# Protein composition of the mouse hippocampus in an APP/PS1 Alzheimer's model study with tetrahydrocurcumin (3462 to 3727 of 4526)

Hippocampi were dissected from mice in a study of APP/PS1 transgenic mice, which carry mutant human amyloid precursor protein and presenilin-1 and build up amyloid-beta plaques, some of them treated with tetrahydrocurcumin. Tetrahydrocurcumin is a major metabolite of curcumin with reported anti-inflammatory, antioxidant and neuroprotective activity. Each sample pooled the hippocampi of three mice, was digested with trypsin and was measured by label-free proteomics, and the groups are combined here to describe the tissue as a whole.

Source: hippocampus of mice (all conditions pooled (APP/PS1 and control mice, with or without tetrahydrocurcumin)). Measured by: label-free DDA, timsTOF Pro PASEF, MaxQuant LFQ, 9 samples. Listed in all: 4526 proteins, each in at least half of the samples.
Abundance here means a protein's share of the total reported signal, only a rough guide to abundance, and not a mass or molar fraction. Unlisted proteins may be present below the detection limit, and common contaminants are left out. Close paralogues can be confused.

| rank | gene name | name | amount (ppm) | seen in |
| --- | --- | --- | --- | --- |
| 3462 | Pex3 | Peroxisomal biogenesis factor 3 | 20 | 9/9 |
| 3463 | Gstt3 | Glutathione S-transferase theta-3 | 20 | 9/9 |
| 3464 | Pten | Phosphatidylinositol 3,4,5-trisphosphate 3-phosphatase and dual-specificity protein phosphatase PTEN | 20 | 9/9 |
| 3465 | Pfdn6 | Prefoldin subunit 6 | 20 | 9/9 |
| 3466 | Scn8a | Sodium channel protein type 8 subunit alpha | 20 | 9/9 |
| 3467 | Gatad2b | Transcriptional repressor p66-beta | 20 | 9/9 |
| 3468 | Rps6ka1 | Ribosomal protein S6 kinase alpha-1 | 20 | 9/9 |
| 3469 | Trappc12 | Trafficking protein particle complex subunit 12 | 20 | 9/9 |
| 3470 | Rap2c | Ras-related protein Rap-2c | 19 | 9/9 |
| 3471 | Ulk2 | Serine/threonine-protein kinase ULK2 | 19 | 8/9 |
| 3472 | Mrps23 | Small ribosomal subunit protein mS23 | 19 | 9/9 |
| 3473 | Lamp5 | Lysosome-associated membrane glycoprotein 5 | 19 | 9/9 |
| 3474 | Mcf2l | Guanine nucleotide exchange factor DBS | 19 | 9/9 |
| 3475 | Islr2 | Immunoglobulin superfamily containing leucine-rich repeat protein 2 | 19 | 9/9 |
| 3476 | Mlycd | Malonyl-CoA decarboxylase, mitochondrial | 19 | 9/9 |
| 3477 | Fam136a | Protein FAM136A | 19 | 9/9 |
| 3478 | Ncoa7 | Nuclear receptor coactivator 7 | 19 | 9/9 |
| 3479 | Camlg | Guided entry of tail-anchored proteins factor CAMLG | 19 | 9/9 |
| 3480 | Dnal1 | Dynein axonemal light chain 1 | 19 | 8/9 |
| 3481 | Lims1 | LIM and senescent cell antigen-like-containing domain protein 1 | 19 | 9/9 |
| 3482 | Actl6a | Actin-like protein 6A | 19 | 9/9 |
| 3483 | Cnpy3 | Protein canopy homolog 3 | 19 | 8/9 |
| 3484 | Mvk | Mevalonate kinase | 19 | 9/9 |
| 3485 | Cmtr1 | Cap-specific mRNA (nucleoside-2'-O-)-methyltransferase 1 | 19 | 9/9 |
| 3486 | Cdc42ep4 | Cdc42 effector protein 4 | 19 | 9/9 |
| 3487 | Lrrtm1 | Leucine-rich repeat transmembrane neuronal protein 1 | 19 | 9/9 |
| 3488 | Mrpl16 | Large ribosomal subunit protein uL16m | 19 | 9/9 |
| 3489 | Dglucy | D-glutamate cyclase, mitochondrial | 19 | 9/9 |
| 3490 | Itgb2 | Integrin beta-2 | 19 | 9/9 |
| 3491 | Plxnd1 | Plexin-D1 | 19 | 9/9 |
| 3492 | Ube2g1 | Ubiquitin-conjugating enzyme E2 G1 | 19 | 9/9 |
| 3493 | Preb | Guanine nucleotide-exchange factor SEC12 | 19 | 9/9 |
| 3494 | Naa35 | N-alpha-acetyltransferase 35, NatC auxiliary subunit | 19 | 9/9 |
| 3495 | Rem2 | GTP-binding protein REM 2 | 19 | 9/9 |
| 3496 | Wdr45 | WD repeat domain phosphoinositide-interacting protein 4 | 19 | 8/9 |
| 3497 | Sema4a | Semaphorin-4A | 19 | 9/9 |
| 3498 | Nanp | N-acylneuraminate-9-phosphatase | 19 | 9/9 |
| 3499 | Pptc7 | Protein phosphatase PTC7 homolog | 19 | 9/9 |
| 3500 | Szt2 | KICSTOR complex protein SZT2 | 19 | 9/9 |
| 3501 | Nup210 | Nuclear pore membrane glycoprotein 210 | 19 | 9/9 |
| 3502 | Tceal5/Tceal3 | Transcription elongation factor A protein-like 5 | 19 | 8/9 |
| 3503 | Adhfe1 | Hydroxyacid-oxoacid transhydrogenase, mitochondrial | 19 | 9/9 |
| 3504 | Ptgs1 | Prostaglandin G/H synthase 1 | 19 | 9/9 |
| 3505 | Snx32 | Sorting nexin-32 | 19 | 9/9 |
| 3506 | Rab33b | Ras-related protein Rab-33B | 19 | 9/9 |
| 3507 | Iglon5 | IgLON family member 5 | 19 | 9/9 |
| 3508 | Npepl1 | Probable aminopeptidase NPEPL1 | 19 | 9/9 |
| 3509 | Rpe | Ribulose-phosphate 3-epimerase | 19 | 9/9 |
| 3510 | Myorg | Myogenesis-regulating glycosidase | 19 | 5/9 |
| 3511 | Zswim8 | Zinc finger SWIM domain-containing protein 8 | 19 | 9/9 |
| 3512 | Akap7 | A-kinase anchor protein 7 isoform alpha | 19 | 8/9 |
| 3513 | Rab30 | Ras-related protein Rab-30 | 19 | 9/9 |
| 3514 | Rrm2b | Ribonucleoside-diphosphate reductase subunit M2 B | 19 | 9/9 |
| 3515 | Mrps7 | Small ribosomal subunit protein uS7m | 19 | 9/9 |
| 3516 | Ascc3 | Activating signal cointegrator 1 complex subunit 3 | 19 | 9/9 |
| 3517 | Akt2 | RAC-beta serine/threonine-protein kinase | 19 | 9/9 |
| 3518 | Arhgef25 | Rho guanine nucleotide exchange factor 25 | 19 | 9/9 |
| 3519 | Ip6k1 | Inositol hexakisphosphate kinase 1 | 19 | 9/9 |
| 3520 | Ranbp6 | Ran-binding protein 6 | 19 | 9/9 |
| 3521 | Brinp2 | BMP/retinoic acid-inducible neural-specific protein 2 | 19 | 9/9 |
| 3522 | Rictor | Rapamycin-insensitive companion of mTOR | 19 | 9/9 |
| 3523 | Tmem87a | Transmembrane protein 87A | 19 | 9/9 |
| 3524 | Mrpl44 | Large ribosomal subunit protein mL44 | 19 | 8/9 |
| 3525 | Eif2d | Eukaryotic translation initiation factor 2D | 19 | 9/9 |
| 3526 | Lrrc4c | Leucine-rich repeat-containing protein 4C | 18 | 9/9 |
| 3527 | Sirt3 | NAD-dependent protein deacetylase sirtuin-3 | 18 | 9/9 |
| 3528 | Ccz1 | Vacuolar fusion protein CCZ1 homolog | 18 | 9/9 |
| 3529 | Stambpl1 | AMSH-like protease | 18 | 9/9 |
| 3530 | Entpd1 | Ectonucleoside triphosphate diphosphohydrolase 1 | 18 | 8/9 |
| 3531 | Ptp4a1 | Protein tyrosine phosphatase type IVA 1 | 18 | 9/9 |
| 3532 | Ighg2b | Immunoglobulin heavy constant gamma 2B | 18 | 9/9 |
| 3533 | Cd99l2 | CD99 antigen-like protein 2 | 18 | 6/9 |
| 3534 | Ube2h | Ubiquitin-conjugating enzyme E2 H | 18 | 9/9 |
| 3535 | Stambp | STAM-binding protein | 18 | 9/9 |
| 3536 | Cog2 | Conserved oligomeric Golgi complex subunit 2 | 18 | 9/9 |
| 3537 | Fer | Tyrosine-protein kinase Fer | 18 | 9/9 |
| 3538 | Nhp2 | H/ACA ribonucleoprotein complex subunit 2 | 18 | 9/9 |
| 3539 | Grk6 | G protein-coupled receptor kinase 6 | 18 | 9/9 |
| 3540 | Cox20 | Cytochrome c oxidase assembly protein COX20, mitochondrial | 18 | 7/9 |
| 3541 | Lrrc8d | Volume-regulated anion channel subunit LRRC8D | 18 | 9/9 |
| 3542 | Hmbs | Porphobilinogen deaminase | 18 | 9/9 |
| 3543 | Pip5k1b | Phosphatidylinositol 4-phosphate 5-kinase type-1 beta | 18 | 9/9 |
| 3544 | B3gat3 | Galactosylgalactosylxylosylprotein 3-beta-glucuronosyltransferase 3 | 18 | 9/9 |
| 3545 | Cstf3 | Cleavage stimulation factor subunit 3 | 18 | 9/9 |
| 3546 | Ryr3 | Ryanodine receptor 3 | 18 | 9/9 |
| 3547 | H1-1 | Histone H1.1 | 18 | 9/9 |
| 3548 | Fgg | Fibrinogen gamma chain | 18 | 9/9 |
| 3549 | Rabggtb | Geranylgeranyl transferase type-2 subunit beta | 18 | 9/9 |
| 3550 | Selenoo | Protein adenylyltransferase SelO, mitochondrial | 18 | 9/9 |
| 3551 | Sgpl1 | Sphingosine-1-phosphate lyase 1 | 18 | 9/9 |
| 3552 | Znf638 | Zinc finger protein 638 | 18 | 9/9 |
| 3553 | Cntn4 | Contactin-4 | 18 | 6/9 |
| 3554 | Sephs2 | Selenide, water dikinase 2 | 18 | 9/9 |
| 3555 | Sympk | Symplekin | 18 | 9/9 |
| 3556 | Ppp1r16b | Protein phosphatase 1 regulatory inhibitor subunit 16B | 18 | 9/9 |
| 3557 | Arih2 | E3 ubiquitin-protein ligase ARIH2 | 18 | 9/9 |
| 3558 | Pde12 | 2',5'-phosphodiesterase 12 | 18 | 9/9 |
| 3559 | Fbxo22 | F-box only protein 22 | 18 | 9/9 |
| 3560 | Armcx3 | Armadillo repeat-containing X-linked protein 3 | 18 | 9/9 |
| 3561 | Cacna1c | Voltage-dependent L-type calcium channel subunit alpha-1C | 18 | 9/9 |
| 3562 | Mtres1 | Mitochondrial transcription rescue factor 1 | 18 | 9/9 |
| 3563 | C9orf72 | Guanine nucleotide exchange factor C9orf72 homolog | 18 | 9/9 |
| 3564 | Ythdf3 | YTH domain-containing family protein 3 | 18 | 9/9 |
| 3565 | Lzts3 | Leucine zipper putative tumor suppressor 3 | 18 | 9/9 |
| 3566 | Ube2r2 | Ubiquitin-conjugating enzyme E2 R2 | 18 | 8/9 |
| 3567 | Yif1b | Protein YIF1B | 18 | 8/9 |
| 3568 | Vps8 | Vacuolar protein sorting-associated protein 8 homolog | 18 | 9/9 |
| 3569 | Prr7 | Proline-rich protein 7 | 18 | 9/9 |
| 3570 | Bmpr2 | Bone morphogenetic protein receptor type-2 | 18 | 9/9 |
| 3571 | Ttc9 | Tetratricopeptide repeat protein 9A | 18 | 7/9 |
| 3572 | Panx2 | Pannexin-2 | 18 | 9/9 |
| 3573 | Clstn3 | Calsyntenin-3 | 18 | 9/9 |
| 3574 | Commd1 | COMM domain-containing protein 1 | 18 | 9/9 |
| 3575 | Pgm2 | Phosphopentomutase | 18 | 9/9 |
| 3576 | Mcub | Calcium uniporter regulatory subunit MCUb, mitochondrial | 18 | 9/9 |
| 3577 | Ppil1 | Peptidyl-prolyl cis-trans isomerase-like 1 | 18 | 8/9 |
| 3578 | Hdac1 | Histone deacetylase 1 | 18 | 8/9 |
| 3579 | Ythdf2/Ythdf1 | YTH domain-containing family protein 2 | 18 | 7/9 |
| 3580 | Serac1 | Protein SERAC1 | 18 | 9/9 |
| 3581 | Minpp1 | Multiple inositol polyphosphate phosphatase 1 | 18 | 9/9 |
| 3582 | Cdc16 | Cell division cycle protein 16 homolog | 18 | 9/9 |
| 3583 | Clptm1l | Lipid scramblase CLPTM1L | 18 | 9/9 |
| 3584 | Srsf4 | Serine/arginine-rich splicing factor 4 | 18 | 8/9 |
| 3585 | Tmem229a | Transmembrane protein 229A | 18 | 9/9 |
| 3586 | Magohb/Magoh | Protein mago nashi homolog 2 | 18 | 9/9 |
| 3587 | Carmil1 | F-actin-uncapping protein LRRC16A | 18 | 9/9 |
| 3588 | Matk | Megakaryocyte-associated tyrosine-protein kinase | 18 | 7/9 |
| 3589 | Rprd1b | Regulation of nuclear pre-mRNA domain-containing protein 1B | 18 | 9/9 |
| 3590 | Naa50 | N-alpha-acetyltransferase 50 | 18 | 9/9 |
| 3591 | Lgmn | Legumain | 18 | 9/9 |
| 3592 | Gprin3 | G protein-regulated inducer of neurite outgrowth 3 | 17 | 9/9 |
| 3593 | Mia3 | Transport and Golgi organization protein 1 homolog | 17 | 9/9 |
| 3594 | Ajap1 | Adherens junction-associated protein 1 | 17 | 9/9 |
| 3595 | Wipf3 | WAS/WASL-interacting protein family member 3 | 17 | 9/9 |
| 3596 | Ablim3 | Actin-binding LIM protein 3 | 17 | 9/9 |
| 3597 | Akap8l | A-kinase anchor protein 8-like | 17 | 9/9 |
| 3598 | Hypk | Huntingtin-interacting protein K | 17 | 6/9 |
| 3599 | Col6a1 | Collagen alpha-1(VI) chain | 17 | 9/9 |
| 3600 | Slc44a2 | Choline transporter-like protein 2 | 17 | 9/9 |
| 3601 | Fcho2 | F-BAR domain only protein 2 | 17 | 9/9 |
| 3602 | Bag2 | BAG family molecular chaperone regulator 2 | 17 | 9/9 |
| 3603 | Thtpa | Thiamine-triphosphatase | 17 | 9/9 |
| 3604 | Pbrm1 | Protein polybromo-1 | 17 | 8/9 |
| 3605 | Jup | Junction plakoglobin | 17 | 9/9 |
| 3606 | Cars2 | Probable cysteine--tRNA ligase, mitochondrial | 17 | 9/9 |
| 3607 | Kank4 | KN motif and ankyrin repeat domain-containing protein 4 | 17 | 9/9 |
| 3608 | Ndel1/Nde1 | Nuclear distribution protein nudE-like 1 | 17 | 9/9 |
| 3609 | Hbs1l | HBS1-like protein | 17 | 9/9 |
| 3610 | Amacr | Alpha-methylacyl-CoA racemase | 17 | 9/9 |
| 3611 | Mrpl45 | Large ribosomal subunit protein mL45 | 17 | 8/9 |
| 3612 | Rars2 | Probable arginine--tRNA ligase, mitochondrial | 17 | 9/9 |
| 3613 | Sec24a | Protein transport protein Sec24A | 17 | 9/9 |
| 3614 | Robo1 | Roundabout homolog 1 | 17 | 9/9 |
| 3615 | Gcc2 | GRIP and coiled-coil domain-containing protein 2 | 17 | 9/9 |
| 3616 | Ranbp10 | Ran-binding protein 10 | 17 | 9/9 |
| 3617 | Heph | Hephaestin | 17 | 9/9 |
| 3618 | Coa7 | Cytochrome c oxidase assembly factor 7 | 17 | 9/9 |
| 3619 | Tstd3 | Thiosulfate sulfurtransferase/rhodanese-like domain-containing protein 3 | 17 | 9/9 |
| 3620 | Rtn4r | Reticulon-4 receptor | 17 | 9/9 |
| 3621 | Cpne3 | Copine-3 | 17 | 9/9 |
| 3622 | Mtss2 | Protein MTSS 2 | 17 | 9/9 |
| 3623 | Fkbp5 | Peptidyl-prolyl cis-trans isomerase FKBP5 | 17 | 6/9 |
| 3624 | Magi3 | Membrane-associated guanylate kinase, WW and PDZ domain-containing protein 3 | 17 | 9/9 |
| 3625 | Sdf2 | Stromal cell-derived factor 2 | 17 | 9/9 |
| 3626 | Raly | RNA-binding protein Raly | 17 | 8/9 |
| 3627 | Trappc2l | Trafficking protein particle complex subunit 2-like protein | 17 | 9/9 |
| 3628 | Rpl22l1 | Ribosomal protein eL22-like 1 | 17 | 9/9 |
| 3629 | Rlbp1 | Retinaldehyde-binding protein 1 | 17 | 9/9 |
| 3630 | Cntnap4 | Contactin-associated protein-like 4 | 17 | 9/9 |
| 3631 | Sumo1 | Small ubiquitin-related modifier 1 | 17 | 8/9 |
| 3632 | Nhlrc2 | NHL repeat-containing protein 2 | 17 | 9/9 |
| 3633 | Snx7 | Sorting nexin-7 | 17 | 9/9 |
| 3634 | Agpat5 | 1-acyl-sn-glycerol-3-phosphate acyltransferase epsilon | 17 | 9/9 |
| 3635 | Pcyt1b/Pcyt1a | Choline-phosphate cytidylyltransferase B | 17 | 8/9 |
| 3636 | Usp30 | Ubiquitin carboxyl-terminal hydrolase 30 | 17 | 9/9 |
| 3637 | Znfx1 | NFX1-type zinc finger-containing protein 1 | 17 | 9/9 |
| 3638 | Aars2 | Alanine--tRNA ligase, mitochondrial | 17 | 9/9 |
| 3639 | Top3b | DNA topoisomerase 3-beta-1 | 17 | 9/9 |
| 3640 | Fam131b | Protein FAM131B | 17 | 9/9 |
| 3641 | Hdhd5 | Haloacid dehalogenase-like hydrolase domain-containing 5 | 17 | 9/9 |
| 3642 | Cacng3 | Voltage-dependent calcium channel gamma-3 subunit | 17 | 9/9 |
| 3643 | Fibcd1 | Fibrinogen C domain-containing protein 1 | 17 | 9/9 |
| 3644 | Ppm1g | Protein phosphatase 1G | 17 | 9/9 |
| 3645 | Mrpl24 | Large ribosomal subunit protein uL24m | 17 | 9/9 |
| 3646 | Mylk | Myosin light chain kinase, smooth muscle | 17 | 7/9 |
| 3647 | Lias | Lipoyl synthase, mitochondrial | 17 | 9/9 |
| 3648 | Trp53i11 | Tumor protein p53-inducible protein 11 | 17 | 9/9 |
| 3649 | Gba1 | Lysosomal acid glucosylceramidase | 17 | 7/9 |
| 3650 | Prpf3 | U4/U6 small nuclear ribonucleoprotein Prp3 | 17 | 9/9 |
| 3651 | Fkbp1b | Peptidyl-prolyl cis-trans isomerase FKBP1B | 17 | 6/9 |
| 3652 | Dhx29 | ATP-dependent RNA helicase DHX29 | 17 | 9/9 |
| 3653 | Nrip3 | Nuclear receptor-interacting protein 3 | 17 | 7/9 |
| 3654 | Sdhaf2 | Succinate dehydrogenase assembly factor 2, mitochondrial | 16 | 9/9 |
| 3655 | Ccdc25 | Coiled-coil domain-containing protein 25 | 16 | 9/9 |
| 3656 | Pde8b | High affinity cAMP-specific and IBMX-insensitive 3',5'-cyclic phosphodiesterase 8B | 16 | 9/9 |
| 3657 | Smpd2 | Sphingomyelin phosphodiesterase 2 | 16 | 9/9 |
| 3658 | Rps23 | Small ribosomal subunit protein uS12 | 16 | 9/9 |
| 3659 | Hacl1 | 2-hydroxyacyl-CoA lyase 1 | 16 | 9/9 |
| 3660 | Tfcp2 | Alpha-globin transcription factor CP2 | 16 | 9/9 |
| 3661 | Osbpl10 | Oxysterol-binding protein-related protein 10 | 16 | 9/9 |
| 3662 | Strip2 | Striatin-interacting proteins 2 | 16 | 9/9 |
| 3663 | Scly | Selenocysteine lyase | 16 | 8/9 |
| 3664 | Mrpl13 | Large ribosomal subunit protein uL13m | 16 | 9/9 |
| 3665 | Ppip5k1 | Inositol hexakisphosphate and diphosphoinositol-pentakisphosphate kinase 1 | 16 | 9/9 |
| 3666 | Mrpl46 | Large ribosomal subunit protein mL46 | 16 | 9/9 |
| 3667 | Tmem126a | Transmembrane protein 126A | 16 | 9/9 |
| 3668 | Spg21 | Maspardin | 16 | 7/9 |
| 3669 | Prkci | Protein kinase C iota type | 16 | 9/9 |
| 3670 | Gfpt1 | Glutamine--fructose-6-phosphate aminotransferase [isomerizing] 1 | 16 | 9/9 |
| 3671 | Tdrp | Testis development-related protein | 16 | 9/9 |
| 3672 | Stx17 | Syntaxin-17 | 16 | 9/9 |
| 3673 | Rragb | Ras-related GTP-binding protein B | 16 | 6/9 |
| 3674 | Them6 | Protein THEM6 | 16 | 9/9 |
| 3675 | Lsm1 | U6 snRNA-associated Sm-like protein LSm1 | 16 | 9/9 |
| 3676 | Mvd | Diphosphomevalonate decarboxylase | 16 | 9/9 |
| 3677 | Rbm15 | RNA-binding protein 15 | 16 | 9/9 |
| 3678 | Ubxn1 | UBX domain-containing protein 1 | 16 | 9/9 |
| 3679 | Tmem178a | Transmembrane protein 178A | 16 | 9/9 |
| 3680 | Fgb | Fibrinogen beta chain | 16 | 9/9 |
| 3681 | Nkiras1 | NF-kappa-B inhibitor-interacting Ras-like protein 1 | 16 | 7/9 |
| 3682 | Ephb1 | Ephrin type-B receptor 1 | 16 | 8/9 |
| 3683 | Cdc42ep1 | Cdc42 effector protein 1 | 16 | 9/9 |
| 3684 | Serpina1e | Alpha-1-antitrypsin 1-5 | 16 | 9/9 |
| 3685 | Stam2 | Signal transducing adapter molecule 2 | 16 | 8/9 |
| 3686 | Sema4d | Semaphorin-4D | 16 | 9/9 |
| 3687 | Tbcel | Tubulin-specific chaperone cofactor E-like protein | 16 | 8/9 |
| 3688 | Yes1 | Tyrosine-protein kinase Yes | 16 | 9/9 |
| 3689 | Borcs5 | BLOC-1-related complex subunit 5 | 16 | 9/9 |
| 3690 | Arhgef18 | Rho guanine nucleotide exchange factor 18 | 16 | 9/9 |
| 3691 | Igbp1 | Immunoglobulin-binding protein 1 | 16 | 9/9 |
| 3692 | Tbc1d5 | TBC1 domain family member 5 | 16 | 9/9 |
| 3693 | Ttc39c | Tetratricopeptide repeat protein 39C | 16 | 9/9 |
| 3694 | Sdc4 | Syndecan-4 | 16 | 7/9 |
| 3695 | Fnta | Protein farnesyltransferase/geranylgeranyltransferase type-1 subunit alpha | 16 | 8/9 |
| 3696 | Brap | BRCA1-associated protein | 16 | 9/9 |
| 3697 | Cdh9 | Cadherin-9 | 16 | 8/9 |
| 3698 | Nasp | Nuclear autoantigenic sperm protein | 16 | 9/9 |
| 3699 | Map4k5 | Mitogen-activated protein kinase kinase kinase kinase 5 | 16 | 9/9 |
| 3700 | Otud4 | OTU domain-containing protein 4 | 16 | 9/9 |
| 3701 | Ttc38 | Tetratricopeptide repeat protein 38 | 16 | 9/9 |
| 3702 | Hdac11 | Histone deacetylase 11 | 16 | 9/9 |
| 3703 | Slc23a2 | Solute carrier family 23 member 2 | 16 | 9/9 |
| 3704 | Ptbp3 | Polypyrimidine tract-binding protein 3 | 16 | 9/9 |
| 3705 | Iqcb1 | IQ calmodulin-binding motif-containing protein 1 | 16 | 9/9 |
| 3706 | Cnbp | CCHC-type zinc finger nucleic acid binding protein | 16 | 9/9 |
| 3707 | Yjefn3 | YjeF N-terminal domain-containing protein 3 | 16 | 9/9 |
| 3708 | Vps37c | Vacuolar protein sorting-associated protein 37C | 15 | 8/9 |
| 3709 | Fgd4 | FYVE, RhoGEF and PH domain-containing protein 4 | 15 | 9/9 |
| 3710 | Dzank1 | Double zinc ribbon and ankyrin repeat-containing protein 1 | 15 | 9/9 |
| 3711 | Csad | Cysteine sulfinic acid decarboxylase | 15 | 7/9 |
| 3712 | Dapk3/Dapk2 | Death-associated protein kinase 3 | 15 | 8/9 |
| 3713 | Vps37b | Vacuolar protein sorting-associated protein 37B | 15 | 8/9 |
| 3714 | Ndufaf5 | Arginine-hydroxylase NDUFAF5, mitochondrial | 15 | 9/9 |
| 3715 | Chat | Choline O-acetyltransferase | 15 | 9/9 |
| 3716 | Gosr2 | Golgi SNAP receptor complex member 2 | 15 | 9/9 |
| 3717 | Arsb | Arylsulfatase B | 15 | 9/9 |
| 3718 | Gjc3 | Gap junction gamma-3 protein | 15 | 6/9 |
| 3719 | Ttbk1 | Tau-tubulin kinase 1 | 15 | 9/9 |
| 3720 | Zmym3 | Zinc finger MYM-type protein 3 | 15 | 9/9 |
| 3721 | Gfra1 | GDNF family receptor alpha-1 | 15 | 9/9 |
| 3722 | Niban2 | Protein Niban 2 | 15 | 9/9 |
| 3723 | Smarca4 | SWI/SNF-related matrix-associated actin-dependent regulator of chromatin subfamily A member 4 | 15 | 8/9 |
| 3724 | Ppp1r12b | Protein phosphatase 1 regulatory subunit 12B | 15 | 9/9 |
| 3725 | Abhd4 | (Lyso)-N-acylphosphatidylethanolamine lipase | 15 | 7/9 |
| 3726 | Fads2 | Acyl-CoA 6-desaturase | 15 | 9/9 |
| 3727 | Nqo1 | NAD(P)H dehydrogenase [quinone] 1 | 15 | 9/9 |